# Protein content of whole mouse heart from Rmnd1 N238S mutant and control mice (1 to 256 of 4110)

Whole hearts were taken from mice homozygous for the Rmnd1 N238S variant and from control mice, and the values are combined across all samples. RMND1 is a mitochondrial protein needed for mitochondrial protein synthesis. Its loss in patients causes multisystem mitochondrial disease with defective oxidative phosphorylation.

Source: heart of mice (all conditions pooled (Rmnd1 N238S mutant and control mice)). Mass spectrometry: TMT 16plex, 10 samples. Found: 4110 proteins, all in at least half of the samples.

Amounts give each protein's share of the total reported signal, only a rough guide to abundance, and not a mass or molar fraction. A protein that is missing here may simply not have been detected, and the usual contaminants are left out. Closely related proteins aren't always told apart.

- Ttn – Titin [A2ASS6] — 7.6%
- Myh6 – Myosin-6 [Q02566] — 4.8%
- Acta2/Actg2 – Actin, aortic smooth muscle [P62737] — 0.76%
- Atp2a2 – Sarcoplasmic/endoplasmic reticulum calcium ATPase 2 [O55143] — 0.7%
- Mybpc3 – Myosin-binding protein C, cardiac-type [O70468] — 0.69%
- Tpm1 – Tropomyosin alpha-1 chain [P58771] — 0.61%
- Atp5f1a – ATP synthase F(1) complex subunit alpha, mitochondrial [Q03265] — 0.6%
- Aco2 – Aconitate hydratase, mitochondrial [Q99KI0] — 0.52%
- Actn2 – Alpha-actinin-2 [Q9JI91] — 0.51%
- Myl3 – Myosin light chain 3 [P09542] — 0.48%
- Plec – Plectin [Q9QXS1] — 0.46%
- Atp5f1b – ATP synthase F(1) complex catalytic subunit beta, mitochondrial [P56480] — 0.45%
- Obscn – Obscurin [A2AAJ9] — 0.45%
- Ryr2 – Ryanodine receptor 2 [E9Q401] — 0.44%
- Sptan1 – Spectrin alpha chain, non-erythrocytic 1 [P16546] — 0.44%
- Hadha – Trifunctional enzyme subunit alpha, mitochondrial [Q8BMS1] — 0.43%
- Myh7 – Myosin-7 [Q91Z83] — 0.42%
- Nnt – NAD(P) transhydrogenase, mitochondrial [Q61941] — 0.4%
- Acaa2 – 3-ketoacyl-CoA thiolase, mitochondrial [Q8BWT1] — 0.39%
- Idh2 – Isocitrate dehydrogenase [NADP], mitochondrial [P54071] — 0.39%
- Myom1 – Myomesin-1 [Q62234] — 0.36%
- Vdac1 – Non-selective voltage-gated ion channel VDAC1 [Q60932] — 0.36%
- Ckm – Creatine kinase M-type [P07310] — 0.36%
- Sptbn1 – Spectrin beta chain, non-erythrocytic 1 [Q62261] — 0.35%
- Mdh2 – Malate dehydrogenase, mitochondrial [P08249] — 0.33%
- Dsp – Desmoplakin [E9Q557] — 0.32%
- Ogdh – 2-oxoglutarate dehydrogenase complex component E1 [Q60597] — 0.32%
- Acadvl – Very long-chain specific acyl-CoA dehydrogenase, mitochondrial [P50544] — 0.32%
- Atp1a1 – Sodium/potassium-transporting ATPase subunit alpha-1 [Q8VDN2] — 0.31%
- Slc25a4 – ADP/ATP translocase 1 [P48962] — 0.31%
- Flnc – Filamin-C [Q8VHX6] — 0.31%
- Acsl1 – Long-chain-fatty-acid--CoA ligase 1 [P41216] — 0.3%
- Myl2 – Myosin regulatory light chain 2, ventricular/cardiac muscle isoform [P51667] — 0.29%
- Lama2 – Laminin subunit alpha-2 [Q60675] — 0.29%
- Dmd – Dystrophin [P11531] — 0.27%
- Hspa8 – Heat shock cognate 71 kDa protein [P63017] — 0.27%
- Immt – MICOS complex subunit Mic60 [Q8CAQ8] — 0.27%
- Dync1h1 – Cytoplasmic dynein 1 heavy chain 1 [Q9JHU4] — 0.26%
- Mb – Myoglobin [P04247] — 0.26%
- Naca – Nascent polypeptide-associated complex subunit alpha, muscle-specific form [P70670] — 0.26%
- Sucla2 – Succinate--CoA ligase [ADP-forming] subunit beta, mitochondrial [Q9Z2I9] — 0.25%
- Ckmt2 – Creatine kinase S-type, mitochondrial [Q6P8J7] — 0.24%
- Sdha – Succinate dehydrogenase [ubiquinone] flavoprotein subunit, mitochondrial [Q8K2B3] — 0.24%
- Fbn1 – Fibrillin-1 [Q61554] — 0.23%
- Ndufs1 – NADH-ubiquinone oxidoreductase 75 kDa subunit, mitochondrial [Q91VD9] — 0.23%
- Lrpprc – Leucine-rich PPR motif-containing protein, mitochondrial [Q6PB66] — 0.22%
- Srl – Sarcalumenin [Q7TQ48] — 0.22%
- Aldoa – Fructose-bisphosphate aldolase A [P05064] — 0.22%
- Vcl – Vinculin [Q64727] — 0.22%
- Mdh1 – Malate dehydrogenase, cytoplasmic [P14152] — 0.22%
- Myh9 – Myosin-9 [Q8VDD5] — 0.22%
- Acadm – Medium-chain specific acyl-CoA dehydrogenase, mitochondrial [P45952] — 0.22%
- Des – Desmin [P31001] — 0.21%
- Fabp4 – Fatty acid-binding protein, adipocyte [P04117] — 0.21%
- Gapdh – Glyceraldehyde-3-phosphate dehydrogenase [P16858] — 0.2%
- Pygm – Glycogen phosphorylase, muscle form [Q9WUB3] — 0.2%
- Acat1 – Acetyl-CoA acetyltransferase, mitochondrial [Q8QZT1] — 0.2%
- Tln1 – Talin-1 [P26039] — 0.2%
- Tln2 – Talin-2 [Q71LX4] — 0.19%
- Hspg2 – Basement membrane-specific heparan sulfate proteoglycan core protein [Q05793] — 0.19%
- Hspa9 – Stress-70 protein, mitochondrial [P38647] — 0.18%
- Acadl – Long-chain specific acyl-CoA dehydrogenase, mitochondrial [P51174] — 0.18%
- Pkm – Pyruvate kinase PKM [P52480] — 0.18%
- Got2 – Aspartate aminotransferase, mitochondrial [P05202] — 0.18%
- Pgk1 – Phosphoglycerate kinase 1 [P09411] — 0.18%
- Dlat – Dihydrolipoyllysine-residue acetyltransferase component of pyruvate dehydrogenase complex, mitochondrial [Q8BMF4] — 0.18%
- Hspd1 – 60 kDa heat shock protein, mitochondrial [P63038] — 0.18%
- Ldhb – L-lactate dehydrogenase B chain [P16125] — 0.18%
- Lmna – Prelamin-A/C [P48678] — 0.17%
- Slc25a3 – Solute carrier family 25 member 3 [Q8VEM8] — 0.17%
- Pdhb – Pyruvate dehydrogenase E1 component subunit beta, mitochondrial [Q9D051] — 0.17%
- Hsp90ab1 – Heat shock protein HSP 90-beta [P11499] — 0.17%
- Tubb4b/Tubb4a – Tubulin beta-4B chain [P68372] — 0.17%
- Lamc1 – Laminin subunit gamma-1 [P02468] — 0.17%
- Cltc – Clathrin heavy chain 1 [Q68FD5] — 0.17%
- Uqcrc2 – Cytochrome b-c1 complex subunit 2, mitochondrial [Q9DB77] — 0.17%
- Ldb3 – LIM domain-binding protein 3 [Q9JKS4] — 0.17%
- Tnnt2 – Troponin T, cardiac muscle [P50752] — 0.17%
- Etfa – Electron transfer flavoprotein subunit alpha, mitochondrial [Q99LC5] — 0.17%
- Cs – Citrate synthase, mitochondrial [Q9CZU6] — 0.16%
- Hadhb – Trifunctional enzyme subunit beta, mitochondrial [Q99JY0] — 0.16%
- Vwa8 – von Willebrand factor A domain-containing protein 8 [Q8CC88] — 0.16%
- Pygb – Glycogen phosphorylase, brain form [Q8CI94] — 0.16%
- Atp5po – ATP synthase peripheral stalk subunit OSCP, mitochondrial [Q9DB20] — 0.16%
- Etfdh – Electron transfer flavoprotein-ubiquinone oxidoreductase, mitochondrial [Q921G7] — 0.16%
- Vim – Vimentin [P20152] — 0.16%
- Decr1 – 2,4-dienoyl-CoA reductase [(3E)-enoyl-CoA-producing], mitochondrial [Q9CQ62] — 0.16%
- Pdha1 – Pyruvate dehydrogenase E1 component subunit alpha, somatic form, mitochondrial [P35486] — 0.16%
- Flna – Filamin-A [Q8BTM8] — 0.16%
- Vdac2 – Non-selective voltage-gated ion channel VDAC2 [Q60930] — 0.15%
- Eno1 – Alpha-enolase [P17182] — 0.15%
- Vcp – Transitional endoplasmic reticulum ATPase [Q01853] — 0.15%
- Tpi1 – Triosephosphate isomerase [P17751] — 0.15%
- C3 – Complement C3 [P01027] — 0.15%
- Eef2 – Elongation factor 2 [P58252] — 0.15%
- Etfb – Electron transfer flavoprotein subunit beta [Q9DCW4] — 0.15%
- Atp5pb – ATP synthase peripheral stalk subunit b, mitochondrial [Q9CQQ7] — 0.15%
- H4c1 – Histone H4 [P62806] — 0.15%
- Lamb1 – Laminin subunit beta-1 [P02469] — 0.15%
- Tuba1a/Tuba1b/Tuba1c – Tubulin alpha-1A chain [P68369] — 0.15%
- Ndufv1 – NADH dehydrogenase [ubiquinone] flavoprotein 1, mitochondrial [Q91YT0] — 0.14%
- Cyc1 – Cytochrome c1, heme protein, mitochondrial [Q9D0M3] — 0.14%
- Anxa6 – Annexin A6 [P14824] — 0.14%
- Atp5pd – ATP synthase peripheral stalk subunit d, mitochondrial [Q9DCX2] — 0.14%
- Tufm – Elongation factor Tu, mitochondrial [Q8BFR5] — 0.14%
- Tnni3 – Troponin I, cardiac muscle [P48787] — 0.14%
- Plin4 – Perilipin-4 [O88492] — 0.14%
- Oxct1 – Succinyl-CoA:3-ketoacid coenzyme A transferase 1, mitochondrial [Q9D0K2] — 0.13%
- Eef1a1 – Elongation factor 1-alpha 1 [P10126] — 0.13%
- Nebl – Nebulette [Q0II04] — 0.13%
- Hspa4 – Heat shock 70 kDa protein 4 [Q61316] — 0.13%
- Hba – Hemoglobin subunit alpha [P01942] — 0.13%
- Fhl2 – Four and a half LIM domains protein 2 [O70433] — 0.13%
- Fh – Fumarate hydratase, mitochondrial [P97807] — 0.13%
- Opa1 – Dynamin-like GTPase OPA1, mitochondrial [P58281] — 0.12%
- Nipsnap2 – Protein NipSnap homolog 2 [O55126] — 0.12%
- Cycs – Cytochrome c, somatic [P62898] — 0.12%
- Aldh1b1 – Aldehyde dehydrogenase X, mitochondrial [Q9CZS1] — 0.12%
- Ywhae – 14-3-3 protein epsilon [P62259] — 0.12%
- Hk1 – Hexokinase-1 [P17710] — 0.12%
- Cpt1b – Carnitine O-palmitoyltransferase 1, muscle isoform [Q924X2] — 0.12%
- Vdac3 – Non-selective voltage-gated ion channel VDAC3 [Q60931] — 0.12%
- Dlst – Dihydrolipoyllysine-residue succinyltransferase component of 2-oxoglutarate dehydrogenase complex, mitochondrial [Q9D2G2] — 0.12%
- Hspa5 – Endoplasmic reticulum chaperone BiP [P20029] — 0.12%
- Pzp – Pregnancy zone protein [Q61838] — 0.12%
- Gatd3 – Glutamine amidotransferase-like class 1 domain-containing protein 3, mitochondrial [Q9D172] — 0.11%
- Lmnb1 – Lamin-B1 [P14733] — 0.11%
- Letm1 – Mitochondrial proton/calcium exchanger protein [Q9Z2I0] — 0.11%
- Pfkm – ATP-dependent 6-phosphofructokinase, muscle type [P47857] — 0.11%
- Jup – Junction plakoglobin [Q02257] — 0.11%
- Uqcrc1 – Cytochrome b-c1 complex subunit 1, mitochondrial [Q9CZ13] — 0.11%
- Ablim1 – Actin-binding LIM protein 1 [Q8K4G5] — 0.11%
- Msn – Moesin [P26041] — 0.1%
- Sptb – Spectrin beta chain, erythrocytic [P15508] — 0.1%
- Fgb – Fibrinogen beta chain [Q8K0E8] — 0.1%
- Ndufs2 – NADH dehydrogenase [ubiquinone] iron-sulfur protein 2, mitochondrial [Q91WD5] — 0.1%
- Fn1 – Fibronectin [P11276] — 0.1%
- Cpt2 – Carnitine O-palmitoyltransferase 2, mitochondrial [P52825] — 0.1%
- Actn4 – Alpha-actinin-4 [P57780] — 0.1%
- Speg – Striated muscle-specific serine/threonine-protein kinase [Q62407] — 0.099%
- Ppia – Peptidyl-prolyl cis-trans isomerase A [P17742] — 0.099%
- Slc25a11 – Mitochondrial 2-oxoglutarate/malate carrier protein [Q9CR62] — 0.098%
- Samm50 – Sorting and assembly machinery component 50 homolog [Q8BGH2] — 0.098%
- Eno3 – Beta-enolase [P21550] — 0.097%
- Atp5f1c – ATP synthase F(1) complex subunit gamma, mitochondrial [Q91VR2] — 0.096%
- Eprs1 – Bifunctional glutamate/proline--tRNA ligase [Q8CGC7] — 0.096%
- Echs1 – Enoyl-CoA hydratase, mitochondrial [Q8BH95] — 0.096%
- Csrp3 – Cysteine and glycine-rich protein 3 [P50462] — 0.096%
- Uqcrfs1 – Cytochrome b-c1 complex subunit Rieske, mitochondrial [Q9CR68] — 0.095%
- Myh11 – Myosin-11 [O08638] — 0.095%
- Anxa2 – Annexin A2 [P07356] — 0.095%
- Pgm1 – Phosphoglucomutase-1 [Q9D0F9] — 0.094%
- Myl4 – Myosin light chain 4 [P09541] — 0.094%
- Hsdl2 – Hydroxysteroid dehydrogenase-like protein 2 [Q2TPA8] — 0.094%
- Slc25a12 – Electrogenic aspartate/glutamate antiporter SLC25A12, mitochondrial [Q8BH59] — 0.093%
- Rps27a/Ubc/Ubb – Ubiquitin-ribosomal protein eS31 fusion protein [P62983] — 0.093%
- Sorbs2 – Sorbin and SH3 domain-containing protein 2 [Q3UTJ2] — 0.093%
- Dld – Dihydrolipoyl dehydrogenase, mitochondrial [O08749] — 0.092%
- Macf1 – Microtubule-actin cross-linking factor 1, isoforms 1/2/3/4 [Q9QXZ0] — 0.092%
- Smyd1 – Histone-lysine N-methyltransferase Smyd1 [P97443] — 0.092%
- Kif5b – Kinesin-1 heavy chain [Q61768] — 0.092%
- Uqcrq – Cytochrome b-c1 complex subunit 8 [Q9CQ69] — 0.092%
- Suclg1 – Succinate--CoA ligase [ADP/GDP-forming] subunit alpha, mitochondrial [Q9WUM5] — 0.091%
- Aifm1 – Apoptosis-inducing factor 1, mitochondrial [Q9Z0X1] — 0.09%
- Cox4i1 – Cytochrome c oxidase subunit 4 isoform 1, mitochondrial [P19783] — 0.09%
- Map4 – Microtubule-associated protein 4 [P27546] — 0.089%
- Suclg2 – Succinate--CoA ligase [GDP-forming] subunit beta, mitochondrial [Q9Z2I8] — 0.089%
- Hk2 – Hexokinase-2 [O08528] — 0.088%
- Ephx2 – Bifunctional epoxide hydrolase 2 [P34914] — 0.087%
- Ktn1 – Kinectin [Q61595] — 0.087%
- Cluh – Clustered mitochondria protein homolog [Q5SW19] — 0.087%
- Nid1 – Nidogen-1 [P10493] — 0.087%
- Actg1 – Actin, cytoplasmic 2 [P63260] — 0.086%
- Canx – Calnexin [P35564] — 0.086%
- Spta1 – Spectrin alpha chain, erythrocytic 1 [P08032] — 0.085%
- Fabp3 – Fatty acid-binding protein, heart [P11404] — 0.085%
- Uba1 – Ubiquitin-like modifier-activating enzyme 1 [Q02053] — 0.084%
- Prdx1 – Peroxiredoxin-1 [P35700] — 0.084%
- Xirp1 – Xin actin-binding repeat-containing protein 1 [O70373] — 0.084%
- Sdhb – Succinate dehydrogenase [ubiquinone] iron-sulfur subunit, mitochondrial [Q9CQA3] — 0.084%
- Trim72 – Tripartite motif-containing protein 72 [Q1XH17] — 0.083%
- Crat – Carnitine O-acetyltransferase [P47934] — 0.083%
- Dst – Dystonin [Q91ZU6] — 0.082%
- Ehd4 – EH domain-containing protein 4 [Q9EQP2] — 0.082%
- Ppp1r12b – Protein phosphatase 1 regulatory subunit 12B [Q8BG95] — 0.082%
- Ctnna1 – Catenin alpha-1 [P26231] — 0.081%
- EEF1A2 – Elongation factor 1-alpha 2 [Q05639] — 0.081%
- Cmya5 – Cardiomyopathy-associated protein 5 [Q70KF4] — 0.08%
- Acot1 – Acyl-coenzyme A thioesterase 1 [O55137] — 0.08%
- Hmgb1 – High mobility group protein B1 [P63158] — 0.079%
- Nme2 – Nucleoside diphosphate kinase B [Q01768] — 0.079%
- Acad9 – Complex I assembly factor ACAD9, mitochondrial [Q8JZN5] — 0.079%
- Hadh – Hydroxyacyl-coenzyme A dehydrogenase, mitochondrial [Q61425] — 0.079%
- Aldh2 – Aldehyde dehydrogenase, mitochondrial [P47738] — 0.078%
- Myl7 – Myosin regulatory light chain 2, atrial isoform [Q9QVP4] — 0.078%
- Fga – Fibrinogen alpha chain [E9PV24] — 0.077%
- Idh3a – Isocitrate dehydrogenase [NAD] subunit alpha, mitochondrial [Q9D6R2] — 0.077%
- Flnb – Filamin-B [Q80X90] — 0.076%
- Cox6b1 – Cytochrome c oxidase subunit 6B1 [P56391] — 0.076%
- Hpx – Hemopexin [Q91X72] — 0.076%
- Gc – Vitamin D-binding protein [P21614] — 0.076%
- Rack1 – Small ribosomal subunit protein RACK1 [P68040] — 0.076%
- Myo18a – Unconventional myosin-XVIIIa [Q9JMH9] — 0.076%
- Ndufa10 – NADH dehydrogenase [ubiquinone] 1 alpha subcomplex subunit 10, mitochondrial [Q99LC3] — 0.076%
- Unc45b – Protein unc-45 homolog B [Q8CGY6] — 0.075%
- Hsp90b1 – Endoplasmin [P08113] — 0.075%
- Afg3l2 – Mitochondrial inner membrane m-AAA protease component AFG3L2 [Q8JZQ2] — 0.075%
- Hmgcs2 – Hydroxymethylglutaryl-CoA synthase, mitochondrial [P54869] — 0.074%
- Lonp1 – Lon protease homolog, mitochondrial [Q8CGK3] — 0.074%
- Tpm3 – Tropomyosin alpha-3 chain [P21107] — 0.074%
- Clip1 – CAP-Gly domain-containing linker protein 1 [Q922J3] — 0.074%
- Tnnc1 – Troponin C, slow skeletal and cardiac muscles [P19123] — 0.074%
- Eea1 – Early endosome antigen 1 [Q8BL66] — 0.074%
- Myh14 – Myosin-14 [Q6URW6] — 0.073%
- Ak1 – Adenylate kinase isoenzyme 1 [Q9R0Y5] — 0.073%
- Cavin1 – Caveolae-associated protein 1 [O54724] — 0.073%
- Slmap – Sarcolemmal membrane-associated protein [Q3URD3] — 0.073%
- Sorbs1 – Sorbin and SH3 domain-containing protein 1 [Q62417] — 0.073%
- Serpina1a/Serpina1c – Alpha-1-antitrypsin 1-1 [P07758] — 0.072%
- Eif4g1 – Eukaryotic translation initiation factor 4 gamma 1 [Q6NZJ6] — 0.072%
- Myh10 – Myosin-10 [Q61879] — 0.072%
- P4hb – Protein disulfide-isomerase [P09103] — 0.071%
- Dysf – Dysferlin [Q9ESD7] — 0.071%
- Lamb2 – Laminin subunit beta-2 [Q61292] — 0.071%
- Hibch – 3-hydroxyisobutyryl-CoA hydrolase, mitochondrial [Q8QZS1] — 0.071%
- Cct3 – T-complex protein 1 subunit gamma [P80318] — 0.071%
- Ndrg2 – Protein NDRG2 [Q9QYG0] — 0.07%
- Gdi2 – Rab GDP dissociation inhibitor beta [Q61598] — 0.07%
- Tmod1 – Tropomodulin-1 [P49813] — 0.07%
- Hnrnpu – Heterogeneous nuclear ribonucleoprotein U [Q8VEK3] — 0.07%
- Ech1 – Delta(3,5)-Delta(2,4)-dienoyl-CoA isomerase, mitochondrial [O35459] — 0.069%
- Pdlim5 – PDZ and LIM domain protein 5 [Q8CI51] — 0.069%
- Park7 – Parkinson disease protein 7 homolog [Q99LX0] — 0.069%
- Acads – Short-chain specific acyl-CoA dehydrogenase, mitochondrial [Q07417] — 0.069%
- Ehd2 – EH domain-containing protein 2 [Q8BH64] — 0.068%
- Ldha – L-lactate dehydrogenase A chain [P06151] — 0.068%
- Ddx5 – Probable ATP-dependent RNA helicase DDX5 [Q61656] — 0.068%
- Myo1c – Unconventional myosin-Ic [Q9WTI7] — 0.068%
- Sfpq – Splicing factor, proline- and glutamine-rich [Q8VIJ6] — 0.068%
- Gpi – Glucose-6-phosphate isomerase [P06745] — 0.067%
- Selenbp1/Selenbp2 – Methanethiol oxidase [P17563] — 0.067%
- Nexn – Nexilin [Q7TPW1] — 0.067%
- Lama4 – Laminin subunit alpha-4 [P97927] — 0.066%
- Myoz2 – Myozenin-2 [Q9JJW5] — 0.066%
- Cp – Ceruloplasmin [Q61147] — 0.066%
- Fermt2 – Fermitin family homolog 2 [Q8CIB5] — 0.066%
- Cfl1 – Cofilin-1 [P18760] — 0.066%
- Taldo1 – Transaldolase [Q93092] — 0.065%
- Gstm2 – Glutathione S-transferase Mu 2 [P15626] — 0.065%
- Slc25a20 – Mitochondrial carnitine/acylcarnitine carrier protein [Q9Z2Z6] — 0.065%
- Pitrm1 – Presequence protease, mitochondrial [Q8K411] — 0.065%
- Ndufs3 – NADH dehydrogenase [ubiquinone] iron-sulfur protein 3, mitochondrial [Q9DCT2] — 0.065%
- Got1 – Aspartate aminotransferase, cytoplasmic [P05201] — 0.065%
- Eci1 – Enoyl-CoA delta isomerase 1, mitochondrial [P42125] — 0.064%
- Clic4 – Chloride intracellular channel protein 4 [Q9QYB1] — 0.064%
- Calr – Calreticulin [P14211] — 0.064%

The top of the list is dominated by the cardiac sarcomere (titin, alpha-myosin heavy chain, cardiac myosin-binding protein C, alpha-actinin-2, tropomyosin, myosin light chains). Mitochondrial energy metabolism is also prominent, including ATP synthase subunits, TCA cycle enzymes and fatty-acid oxidation enzymes, as expected for a heart that relies on oxidative metabolism. Values are each protein's share of the total signal, not absolute amounts. Very large proteins such as titin, obscurin and ryanodine receptor 2 may rank higher than their molar amounts because each yields many peptides.